# Eosinophil peroxidase (Epx), Rattus norvegicus

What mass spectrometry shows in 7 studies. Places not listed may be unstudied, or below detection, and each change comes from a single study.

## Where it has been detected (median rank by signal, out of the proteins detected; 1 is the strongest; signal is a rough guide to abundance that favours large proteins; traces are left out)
- biotube graft: #27 of 1600 (1 study)
- colon: #500 of 1800 (1 study)
- blood: #610 of 1400 (1 study)
- lung: #2300 of 7600 (2 studies)
- glomerulus: #4200 of 6200 (1 study)

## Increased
- lung tissue of rats | 24 h after oleic acid vs before treatment | 4.1× (n=3)

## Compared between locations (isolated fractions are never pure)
- femoral bone tissue of rats | defect callus with scaffold vs contralateral bone, diabetic rats, 42 days | 2.6× lower (n=4)
- femoral bone tissue of rats | defect callus with scaffold vs contralateral bone, non-diabetic rats, 21 days | 1.9× lower (n=4)
- femoral bone tissue of rats | defect callus with scaffold vs contralateral bone, diabetic rats, 21 days | 2.4× lower (n=4)
- Rattus norvegicus | lung vs kidney | quantified only in lung (n=4)